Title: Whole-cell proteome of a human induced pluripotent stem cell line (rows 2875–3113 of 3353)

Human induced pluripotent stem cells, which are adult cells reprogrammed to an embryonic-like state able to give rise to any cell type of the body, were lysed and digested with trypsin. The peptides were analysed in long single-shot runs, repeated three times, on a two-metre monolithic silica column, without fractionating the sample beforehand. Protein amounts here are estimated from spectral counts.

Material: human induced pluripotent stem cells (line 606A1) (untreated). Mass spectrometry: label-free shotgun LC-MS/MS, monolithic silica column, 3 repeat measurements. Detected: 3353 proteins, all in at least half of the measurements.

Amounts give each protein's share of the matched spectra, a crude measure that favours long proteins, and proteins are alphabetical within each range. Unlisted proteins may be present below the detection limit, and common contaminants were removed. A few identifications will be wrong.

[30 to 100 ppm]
{"gene": "ABCB7", "accession": "O75027", "name": "Iron-sulfur clusters transporter ABCB7, mitochondrial"}
{"gene": "ABCC1", "accession": "P33527", "name": "Multidrug resistance-associated protein 1"}
{"gene": "ADNP2", "accession": "Q6IQ32", "name": "Activity-dependent neuroprotector homeobox protein 2"}
{"gene": "AGPAT1", "accession": "Q99943", "name": "1-acyl-sn-glycerol-3-phosphate acyltransferase alpha"}
{"gene": "AKAP1", "accession": "Q92667", "name": "A-kinase anchor protein 1, mitochondrial"}
{"gene": "AMT", "accession": "P48728", "name": "Aminomethyltransferase, mitochondrial"}
{"gene": "ANAPC5", "accession": "Q9UJX4", "name": "Anaphase-promoting complex subunit 5"}
{"gene": "ANGEL2", "accession": "Q5VTE6", "name": "Protein angel homolog 2"}
{"gene": "ANXA4", "accession": "P09525", "name": "Annexin A4"}
{"gene": "APIP", "accession": "Q96GX9", "name": "Methylthioribulose-1-phosphate dehydratase"}
{"gene": "ARFIP2", "accession": "P53365", "name": "Arfaptin-2"}
{"gene": "ARHGEF1", "accession": "Q92888", "name": "Rho guanine nucleotide exchange factor 1"}
{"gene": "ARHGEF7", "accession": "Q14155", "name": "Rho guanine nucleotide exchange factor 7"}
{"gene": "ATP5IF1", "accession": "Q9UII2", "name": "ATPase inhibitor, mitochondrial"}
{"gene": "ATP6V1F", "accession": "Q16864", "name": "V-type proton ATPase subunit F"}
{"gene": "ATXN7L3B", "accession": "Q96GX2", "name": "Ataxin-7-like protein 3B"}
{"gene": "BCR", "accession": "P11274", "name": "Breakpoint cluster region protein"}
{"gene": "BRD2", "accession": "P25440", "name": "Bromodomain-containing protein 2"}
{"gene": "BUB1B", "accession": "O60566", "name": "Mitotic checkpoint serine/threonine-protein kinase BUB1 beta"}
{"gene": "CASP3", "accession": "P42574", "name": "Caspase-3"}
{"gene": "CCDC134", "accession": "Q9H6E4", "name": "Coiled-coil domain-containing protein 134"}
{"gene": "CCDC25", "accession": "Q86WR0", "name": "Coiled-coil domain-containing protein 25"}
{"gene": "CDH3", "accession": "P22223", "name": "Cadherin-3"}
{"gene": "CDK7", "accession": "P50613", "name": "Cyclin-dependent kinase 7"}
{"gene": "CETN2", "accession": "P41208", "name": "Centrin-2"}
{"gene": "CGGBP1", "accession": "Q9UFW8", "name": "CGG triplet repeat-binding protein 1"}
{"gene": "CHLSN", "accession": "Q9BRJ6", "name": "Protein cholesin"}
{"gene": "CLPB", "accession": "Q9H078", "name": "Mitochondrial disaggregase"}
{"gene": "CNOT3", "accession": "O75175", "name": "CCR4-NOT transcription complex subunit 3"}
{"gene": "COA3", "accession": "Q9Y2R0", "name": "Cytochrome c oxidase assembly factor 3 homolog, mitochondrial"}
{"gene": "COG6", "accession": "Q9Y2V7", "name": "Conserved oligomeric Golgi complex subunit 6"}
{"gene": "COX20", "accession": "Q5RI15", "name": "Cytochrome c oxidase assembly protein COX20, mitochondrial"}
{"gene": "CRLF3", "accession": "Q8IUI8", "name": "Cytokine receptor-like factor 3"}
{"gene": "CTSV", "accession": "O60911", "name": "Cathepsin L2"}
{"gene": "DAG1", "accession": "Q14118", "name": "Dystroglycan 1"}
{"gene": "DERL1", "accession": "Q9BUN8", "name": "Derlin-1"}
{"gene": "DGCR8", "accession": "Q8WYQ5", "name": "Microprocessor complex subunit DGCR8"}
{"gene": "DHX37", "accession": "Q8IY37", "name": "Probable ATP-dependent RNA helicase DHX37"}
{"gene": "DNAJC13", "accession": "O75165", "name": "DnaJ homolog subfamily C member 13"}
{"gene": "DNAJC19", "accession": "Q96DA6", "name": "Mitochondrial import inner membrane translocase subunit TIM14"}
{"gene": "DOCK7", "accession": "Q96N67", "name": "Dedicator of cytokinesis protein 7"}
{"gene": "DPYSL4", "accession": "O14531", "name": "Dihydropyrimidinase-related protein 4"}
{"gene": "DPYSL5", "accession": "Q9BPU6", "name": "Dihydropyrimidinase-related protein 5"}
{"gene": "ECD", "accession": "O95905", "name": "Protein ecdysoneless homolog"}
{"gene": "EEFSEC", "accession": "P57772", "name": "Selenocysteine-specific elongation factor"}
{"gene": "EMC3", "accession": "Q9P0I2", "name": "ER membrane protein complex subunit 3"}
{"gene": "ENPP1", "accession": "P22413", "name": "Ectonucleotide pyrophosphatase/phosphodiesterase family member 1"}
{"gene": "EPN2", "accession": "O95208", "name": "Epsin-2"}
{"gene": "EXOC1", "accession": "Q9NV70", "name": "Exocyst complex component 1"}
{"gene": "EXOC6B", "accession": "Q9Y2D4", "name": "Exocyst complex component 6B"}
{"gene": "FADS1", "accession": "O60427", "name": "Acyl-CoA (8-3)-desaturase"}
{"gene": "FBLIM1", "accession": "Q8WUP2", "name": "Filamin-binding LIM protein 1"}
{"gene": "FBXL12", "accession": "Q9NXK8", "name": "F-box/LRR-repeat protein 12"}
{"gene": "FUCA1", "accession": "P04066", "name": "Tissue alpha-L-fucosidase"}
{"gene": "FXR2", "accession": "P51116", "name": "RNA-binding protein FXR2"}
{"gene": "GIGYF1", "accession": "O75420", "name": "GRB10-interacting GYF protein 1"}
{"gene": "GLRX", "accession": "P35754", "name": "Glutaredoxin-1"}
{"gene": "GLS", "accession": "O94925", "name": "Glutaminase kidney isoform, mitochondrial"}
{"gene": "GNPAT", "accession": "O15228", "name": "Dihydroxyacetone phosphate acyltransferase"}
{"gene": "GPR89A", "accession": "B7ZAQ6", "name": "Golgi pH regulator A"}
{"gene": "GSKIP", "accession": "Q9P0R6", "name": "GSK3B-interacting protein"}
{"gene": "GSTT1", "accession": "P30711", "name": "Glutathione S-transferase theta-1"}
{"gene": "GUSB", "accession": "P08236", "name": "Beta-glucuronidase"}
{"gene": "HMGXB4", "accession": "Q9UGU5", "name": "HMG domain-containing protein 4"}
{"gene": "HSD17B7", "accession": "P56937", "name": "3-keto-steroid reductase/17-beta-hydroxysteroid dehydrogenase 7"}
{"gene": "HSDL2", "accession": "Q6YN16", "name": "Hydroxysteroid dehydrogenase-like protein 2"}
{"gene": "INCENP", "accession": "Q9NQS7", "name": "Inner centromere protein"}
{"gene": "INTS14", "accession": "Q96SY0", "name": "Integrator complex subunit 14"}
{"gene": "ISCU", "accession": "Q9H1K1", "name": "Iron-sulfur cluster assembly enzyme ISCU"}
{"gene": "ISOC1", "accession": "Q96CN7", "name": "Isochorismatase domain-containing protein 1"}
{"gene": "ITPK1", "accession": "Q13572", "name": "Inositol-tetrakisphosphate 1-kinase"}
{"gene": "KIAA2013", "accession": "Q8IYS2", "name": "Uncharacterized protein KIAA2013"}
{"gene": "KIF15", "accession": "Q9NS87", "name": "Kinesin-like protein KIF15"}
{"gene": "LAMB2", "accession": "P55268", "name": "Laminin subunit beta-2"}
{"gene": "LARP7", "accession": "Q4G0J3", "name": "La-related protein 7"}
{"gene": "LENG8", "accession": "Q96PV6", "name": "Leukocyte receptor cluster member 8"}
{"gene": "LMAN2L", "accession": "Q9H0V9", "name": "VIP36-like protein"}
{"gene": "LRRC41", "accession": "Q15345", "name": "Leucine-rich repeat-containing protein 41"}
{"gene": "LSM7", "accession": "Q9UK45", "name": "U6 snRNA-associated Sm-like protein LSm7"}
{"gene": "LTN1", "accession": "O94822", "name": "E3 ubiquitin-protein ligase listerin"}
{"gene": "MAN1B1", "accession": "Q9UKM7", "name": "Endoplasmic reticulum mannosyl-oligosaccharide 1,2-alpha-mannosidase"}
{"gene": "MASTL", "accession": "Q96GX5", "name": "Serine/threonine-protein kinase greatwall"}
{"gene": "MCCC1", "accession": "Q96RQ3", "name": "Methylcrotonoyl-CoA carboxylase subunit alpha, mitochondrial"}
{"gene": "MED21", "accession": "Q13503", "name": "Mediator of RNA polymerase II transcription subunit 21"}
{"gene": "MED24", "accession": "O75448", "name": "Mediator of RNA polymerase II transcription subunit 24"}
{"gene": "METTL14", "accession": "Q9HCE5", "name": "N(6)-adenosine-methyltransferase non-catalytic subunit METTL14"}
{"gene": "MPG", "accession": "P29372", "name": "DNA-3-methyladenine glycosylase"}
{"gene": "MRPL20", "accession": "Q9BYC9", "name": "Large ribosomal subunit protein bL20m"}
{"gene": "MRPS10", "accession": "P82664", "name": "Small ribosomal subunit protein uS10m"}
{"gene": "MRPS18B", "accession": "Q9Y676", "name": "Small ribosomal subunit protein mS40"}
{"gene": "MRPS2", "accession": "Q9Y399", "name": "Small ribosomal subunit protein uS2m"}
{"gene": "MRPS25", "accession": "P82663", "name": "Small ribosomal subunit protein mS25"}
{"gene": "MRPS5", "accession": "P82675", "name": "Small ribosomal subunit protein uS5m"}
{"gene": "MTCL2", "accession": "O94964", "name": "Microtubule cross-linking factor 2"}
{"gene": "MTHFD2", "accession": "P13995", "name": "Bifunctional methylenetetrahydrofolate dehydrogenase/cyclohydrolase, mitochondrial"}
{"gene": "NABP2", "accession": "Q9BQ15", "name": "SOSS complex subunit B1"}
{"gene": "NDUFA11", "accession": "Q86Y39", "name": "NADH dehydrogenase [ubiquinone] 1 alpha subcomplex subunit 11"}
{"gene": "NDUFC2", "accession": "O95298", "name": "NADH dehydrogenase [ubiquinone] 1 subunit C2"}
{"gene": "NFXL1", "accession": "Q6ZNB6", "name": "NF-X1-type zinc finger protein NFXL1"}
{"gene": "NNT", "accession": "Q13423", "name": "NAD(P) transhydrogenase, mitochondrial"}
{"gene": "NPC1", "accession": "O15118", "name": "NPC intracellular cholesterol transporter 1"}
{"gene": "NPTN", "accession": "Q9Y639", "name": "Neuroplastin"}
{"gene": "NRBP1", "accession": "Q9UHY1", "name": "Nuclear receptor-binding protein"}
{"gene": "NRM", "accession": "Q8IXM6", "name": "Nurim"}
{"gene": "NSMCE2", "accession": "Q96MF7", "name": "E3 SUMO-protein ligase NSE2"}
{"gene": "NUDT3", "accession": "O95989", "name": "Diphosphoinositol polyphosphate phosphohydrolase 1"}
{"gene": "OCLN", "accession": "Q16625", "name": "Occludin"}
{"gene": "OCRL", "accession": "Q01968", "name": "Inositol polyphosphate 5-phosphatase OCRL"}
{"gene": "OGFOD1", "accession": "Q8N543", "name": "Prolyl 3-hydroxylase OGFOD1"}
{"gene": "PAK4", "accession": "O96013", "name": "Serine/threonine-protein kinase PAK 4"}
{"gene": "PALS1", "accession": "Q8N3R9", "name": "Protein PALS1"}
{"gene": "PAPSS2", "accession": "O95340", "name": "Bifunctional 3'-phosphoadenosine 5'-phosphosulfate synthase 2"}
{"gene": "PBXIP1", "accession": "Q96AQ6", "name": "Pre-B-cell leukemia transcription factor-interacting protein 1"}
{"gene": "PCDH1", "accession": "Q08174", "name": "Protocadherin-1"}
{"gene": "PCYT1B", "accession": "Q9Y5K3", "name": "Choline-phosphate cytidylyltransferase B"}
{"gene": "PDCD2L", "accession": "Q9BRP1", "name": "Programmed cell death protein 2-like"}
{"gene": "PIMREG", "accession": "Q9BSJ6", "name": "Protein PIMREG"}
{"gene": "PIP4K2C", "accession": "Q8TBX8", "name": "Phosphatidylinositol 5-phosphate 4-kinase type-2 gamma"}
{"gene": "PIPOX", "accession": "Q9P0Z9", "name": "Peroxisomal sarcosine oxidase"}
{"gene": "PLOD2", "accession": "O00469", "name": "Procollagen-lysine,2-oxoglutarate 5-dioxygenase 2"}
{"gene": "PPIG", "accession": "Q13427", "name": "Peptidyl-prolyl cis-trans isomerase G"}
{"gene": "PPM1A", "accession": "P35813", "name": "Protein phosphatase 1A"}
{"gene": "PRKCD", "accession": "Q05655", "name": "Protein kinase C delta type"}
{"gene": "PRMT3", "accession": "O60678", "name": "Protein arginine N-methyltransferase 3"}
{"gene": "PRRC2A", "accession": "P48634", "name": "Protein PRRC2A"}
{"gene": "PSMG4", "accession": "Q5JS54", "name": "Proteasome assembly chaperone 4"}
{"gene": "PSRC1", "accession": "Q6PGN9", "name": "Proline/serine-rich coiled-coil protein 1"}
{"gene": "QTRT1", "accession": "Q9BXR0", "name": "Queuine tRNA-ribosyltransferase catalytic subunit 1"}
{"gene": "QTRT2", "accession": "Q9H974", "name": "Queuine tRNA-ribosyltransferase accessory subunit 2"}
{"gene": "RAB8A", "accession": "P61006", "name": "Ras-related protein Rab-8A"}
{"gene": "RABGAP1", "accession": "Q9Y3P9", "name": "Rab GTPase-activating protein 1"}
{"gene": "RANBP9", "accession": "Q96S59", "name": "Ran-binding protein 9"}
{"gene": "RBBP5", "accession": "Q15291", "name": "Retinoblastoma-binding protein 5"}
{"gene": "RBMXL1", "accession": "Q96E39", "name": "RNA binding motif protein, X-linked-like-1"}
{"gene": "REEP5", "accession": "Q00765", "name": "Receptor expression-enhancing protein 5"}
{"gene": "RNASEH2C", "accession": "Q8TDP1", "name": "Ribonuclease H2 subunit C"}
{"gene": "RNF214", "accession": "Q8ND24", "name": "RING finger protein 214"}
{"gene": "SAMD4B", "accession": "Q5PRF9", "name": "Protein Smaug homolog 2"}
{"gene": "SCAF11", "accession": "Q99590", "name": "Protein SCAF11"}
{"gene": "SCAMP2", "accession": "O15127", "name": "Secretory carrier-associated membrane protein 2"}
{"gene": "SEC24B", "accession": "O95487", "name": "Protein transport protein Sec24B"}
{"gene": "SEL1L", "accession": "Q9UBV2", "name": "Protein sel-1 homolog 1"}
{"gene": "SIGMAR1", "accession": "Q99720", "name": "Sigma non-opioid intracellular receptor 1"}
{"gene": "SKA1", "accession": "Q96BD8", "name": "SKA complex subunit 1"}
{"gene": "SKP2", "accession": "Q13309", "name": "S-phase kinase-associated protein 2"}
{"gene": "SMAD2", "accession": "Q15796", "name": "Mothers against decapentaplegic homolog 2"}
{"gene": "SMARCC2", "accession": "Q8TAQ2", "name": "SWI/SNF complex subunit SMARCC2"}
{"gene": "SQLE", "accession": "Q14534", "name": "Squalene monooxygenase"}
{"gene": "SSU72", "accession": "Q9NP77", "name": "RNA polymerase II subunit A C-terminal domain phosphatase SSU72"}
{"gene": "STAT5A/STAT5B", "accession": "P42229", "name": "Signal transducer and activator of transcription 5A"}
{"gene": "STUB1", "accession": "Q9UNE7", "name": "E3 ubiquitin-protein ligase CHIP"}
{"gene": "SUCLG1", "accession": "P53597", "name": "Succinate--CoA ligase [ADP/GDP-forming] subunit alpha, mitochondrial"}
{"gene": "SYF2", "accession": "O95926", "name": "Pre-mRNA-splicing factor SYF2"}
{"gene": "TAF1/TAF1L", "accession": "P21675", "name": "Transcription initiation factor TFIID subunit 1"}
{"gene": "TAF7", "accession": "Q15545", "name": "Transcription initiation factor TFIID subunit 7"}
{"gene": "TARBP2", "accession": "Q15633", "name": "RISC-loading complex subunit TARBP2"}
{"gene": "TBC1D31", "accession": "Q96DN5", "name": "TBC1 domain family member 31"}
{"gene": "TBK1", "accession": "Q9UHD2", "name": "Serine/threonine-protein kinase TBK1"}
{"gene": "TES", "accession": "Q9UGI8", "name": "Testin"}
{"gene": "TIMMDC1", "accession": "Q9NPL8", "name": "Complex I assembly factor TIMMDC1, mitochondrial"}
{"gene": "TLK2", "accession": "Q86UE8", "name": "Serine/threonine-protein kinase tousled-like 2"}
{"gene": "TLN2", "accession": "Q9Y4G6", "name": "Talin-2"}
{"gene": "TMED3", "accession": "Q9Y3Q3", "name": "Transmembrane emp24 domain-containing protein 3"}
{"gene": "TOR1AIP1", "accession": "Q5JTV8", "name": "Torsin-1A-interacting protein 1"}
{"gene": "TRAPPC11", "accession": "Q7Z392", "name": "Trafficking protein particle complex subunit 11"}
{"gene": "TRAPPC8", "accession": "Q9Y2L5", "name": "Trafficking protein particle complex subunit 8"}
{"gene": "TRMT11", "accession": "Q7Z4G4", "name": "tRNA (guanine(10)-N(2))-methyltransferase TRMT11"}
{"gene": "TRMT6", "accession": "Q9UJA5", "name": "tRNA (adenine(58)-N(1))-methyltransferase non-catalytic subunit TRM6"}
{"gene": "TUBGCP3", "accession": "Q96CW5", "name": "Gamma-tubulin complex component 3"}
{"gene": "UQCC2", "accession": "Q9BRT2", "name": "Ubiquinol-cytochrome c reductase complex assembly factor 2"}
{"gene": "USP8", "accession": "P40818", "name": "Ubiquitin carboxyl-terminal hydrolase 8"}
{"gene": "UTP11", "accession": "Q9Y3A2", "name": "Probable U3 small nucleolar RNA-associated protein 11"}
{"gene": "VAMP7", "accession": "P51809", "name": "Vesicle-associated membrane protein 7"}
{"gene": "VARS2", "accession": "Q5ST30", "name": "Valine--tRNA ligase, mitochondrial"}
{"gene": "VIPAS39", "accession": "Q9H9C1", "name": "Spermatogenesis-defective protein 39 homolog"}
{"gene": "VPS33A", "accession": "Q96AX1", "name": "Vacuolar protein sorting-associated protein 33A"}
{"gene": "VPS33B", "accession": "Q9H267", "name": "Vacuolar protein sorting-associated protein 33B"}
{"gene": "WDR11", "accession": "Q9BZH6", "name": "WD repeat-containing protein 11"}
{"gene": "ZMAT2", "accession": "Q96NC0", "name": "Zinc finger matrin-type protein 2"}
{"gene": "ZNF217", "accession": "O75362", "name": "Zinc finger protein 217"}
{"gene": "ZWINT", "accession": "O95229", "name": "Outer kinetochore KNL1 complex subunit ZWINT"}

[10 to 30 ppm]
{"gene": "AK1", "accession": "P00568", "protein_name": "Adenylate kinase isoenzyme 1"}
{"gene": "ATP6AP2", "accession": "O75787", "protein_name": "Renin receptor"}
{"gene": "CD59", "accession": "P13987", "protein_name": "CD59 glycoprotein"}
{"gene": "COG1", "accession": "Q8WTW3", "protein_name": "Conserved oligomeric Golgi complex subunit 1"}
{"gene": "COL1A1", "accession": "P02452", "protein_name": "Collagen alpha-1(I) chain"}
{"gene": "COMMD4", "accession": "Q9H0A8", "protein_name": "COMM domain-containing protein 4"}
{"gene": "CWF19L1", "accession": "Q69YN2", "protein_name": "CWF19-like protein 1"}
{"gene": "DGLUCY", "accession": "Q7Z3D6", "protein_name": "D-glutamate cyclase, mitochondrial"}
{"gene": "DHX16", "accession": "O60231", "protein_name": "Pre-mRNA-splicing factor ATP-dependent RNA helicase DHX16"}
{"gene": "DNAJC16", "accession": "Q9Y2G8", "protein_name": "DnaJ homolog subfamily C member 16"}
{"gene": "DUSP3", "accession": "P51452", "protein_name": "Dual specificity protein phosphatase 3"}
{"gene": "DYSF", "accession": "O75923", "protein_name": "Dysferlin"}
{"gene": "EIF2B2", "accession": "P49770", "protein_name": "Translation initiation factor eIF2B subunit beta"}
{"gene": "EIF2B3", "accession": "Q9NR50", "protein_name": "Translation initiation factor eIF2B subunit gamma"}
{"gene": "ENSA", "accession": "O43768", "protein_name": "Alpha-endosulfine"}
{"gene": "FAM114A2", "accession": "Q9NRY5", "protein_name": "Protein FAM114A2"}
{"gene": "FN3K", "accession": "Q9H479", "protein_name": "Fructosamine-3-kinase"}
{"gene": "GATD1", "accession": "Q8NB37", "protein_name": "Glutamine amidotransferase-like class 1 domain-containing protein 1"}
{"gene": "GINS2", "accession": "Q9Y248", "protein_name": "DNA replication complex GINS protein PSF2"}
{"gene": "GLIPR2", "accession": "Q9H4G4", "protein_name": "Golgi-associated plant pathogenesis-related protein 1"}
{"gene": "GNAI1", "accession": "P63096", "protein_name": "Guanine nucleotide-binding protein G(i) subunit alpha-1"}
{"gene": "IGSF1", "accession": "Q8N6C5", "protein_name": "Immunoglobulin superfamily member 1"}
{"gene": "IVNS1ABP", "accession": "Q9Y6Y0", "protein_name": "Influenza virus NS1A-binding protein"}
{"gene": "JAGN1", "accession": "Q8N5M9", "protein_name": "Protein jagunal homolog 1"}
{"gene": "KLC4", "accession": "Q9NSK0", "protein_name": "Kinesin light chain 4"}
{"gene": "LGALSL", "accession": "Q3ZCW2", "protein_name": "Galectin-related protein"}
{"gene": "LIMS1", "accession": "P48059", "protein_name": "LIM and senescent cell antigen-like-containing domain protein 1"}
{"gene": "METTL5", "accession": "Q9NRN9", "protein_name": "rRNA N(6)-adenosine-methyltransferase METTL5"}
{"gene": "MRPL30", "accession": "Q8TCC3", "protein_name": "Large ribosomal subunit protein uL30m"}
{"gene": "MRPL43", "accession": "Q8N983", "protein_name": "Large ribosomal subunit protein mL43"}
{"gene": "MTFP1", "accession": "Q9UDX5", "protein_name": "Mitochondrial fission process protein 1"}
{"gene": "MTPAP", "accession": "Q9NVV4", "protein_name": "Poly(A) RNA polymerase, mitochondrial"}
{"gene": "NCBP2", "accession": "P52298", "protein_name": "Nuclear cap-binding protein subunit 2"}
{"gene": "NDUFB4", "accession": "O95168", "protein_name": "NADH dehydrogenase [ubiquinone] 1 beta subcomplex subunit 4"}
{"gene": "NIT2", "accession": "Q9NQR4", "protein_name": "Omega-amidase NIT2"}
{"gene": "NSD2", "accession": "O96028", "protein_name": "Histone-lysine N-methyltransferase NSD2"}
{"gene": "OSTF1", "accession": "Q92882", "protein_name": "Osteoclast-stimulating factor 1"}
{"gene": "PALD1", "accession": "Q9ULE6", "protein_name": "Paladin"}
{"gene": "PATZ1", "accession": "Q9HBE1", "protein_name": "POZ-, AT hook-, and zinc finger-containing protein 1"}
{"gene": "PHAX", "accession": "Q9H814", "protein_name": "Phosphorylated adapter RNA export protein"}
{"gene": "PI4K2A", "accession": "Q9BTU6", "protein_name": "Phosphatidylinositol 4-kinase type 2-alpha"}
{"gene": "PKN1", "accession": "Q16512", "protein_name": "Serine/threonine-protein kinase N1"}
{"gene": "PRAF2", "accession": "O60831", "protein_name": "PRA1 family protein 2"}
{"gene": "RABAC1", "accession": "Q9UI14", "protein_name": "Prenylated Rab acceptor protein 1"}
{"gene": "RPS6KA1", "accession": "Q15418", "protein_name": "Ribosomal protein S6 kinase alpha-1"}
{"gene": "RSRC2", "accession": "Q7L4I2", "protein_name": "Arginine/serine-rich coiled-coil protein 2"}
{"gene": "SIRT3", "accession": "Q9NTG7", "protein_name": "NAD-dependent protein deacetylase sirtuin-3, mitochondrial"}
{"gene": "SLC44A1", "accession": "Q8WWI5", "protein_name": "Choline transporter-like protein 1"}
{"gene": "SNX1", "accession": "Q13596", "protein_name": "Sorting nexin-1"}
{"gene": "SQSTM1", "accession": "Q13501", "protein_name": "Sequestosome-1"}
{"gene": "TBC1D17", "accession": "Q9HA65", "protein_name": "TBC1 domain family member 17"}
{"gene": "TBC1D5", "accession": "Q92609", "protein_name": "TBC1 domain family member 5"}
{"gene": "TMT1A", "accession": "Q9H8H3", "protein_name": "Thiol S-methyltransferase TMT1A"}
{"gene": "TRIP11", "accession": "Q15643", "protein_name": "Thyroid receptor-interacting protein 11"}
{"gene": "TRRAP", "accession": "Q9Y4A5", "protein_name": "Transformation/transcription domain-associated protein"}
{"gene": "TTK", "accession": "P33981", "protein_name": "Dual specificity protein kinase TTK"}
{"gene": "TYMP", "accession": "P19971", "protein_name": "Thymidine phosphorylase"}
{"gene": "VPS25", "accession": "Q9BRG1", "protein_name": "Vacuolar protein-sorting-associated protein 25"}